**Pseudomonas putida PP_2950 Nuclear transport factor 2 family protein**

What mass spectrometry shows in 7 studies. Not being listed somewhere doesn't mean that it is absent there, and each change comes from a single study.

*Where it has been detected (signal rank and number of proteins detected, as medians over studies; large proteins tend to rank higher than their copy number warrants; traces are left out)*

- cultured cells  rank 1300 of 2400 (4 studies, 1300 to 1500)

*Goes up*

- Pseudomonas putida KT2440 cells in early exponential growth; 30 mM NaF vs no NaF in PP_3125 deletion: 2.1× (n=3)

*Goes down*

- Pseudomonas putida KT2440 engineered strain 2595; 24 h vs 8 h in deepwell plates: 2.9× (n=3)
- Pseudomonas putida KT2440 engineered strain 2595; 48 h vs 8 h in tubes: quantified only in tube 8 h (n=3)
- Pseudomonas putida KT2440 CRISPRi strains engineered for isoprenol production; CRISPRi PP_0368+PP_0812+PP_0813+PP_0815 vs control strain: quantified only in control (n=3)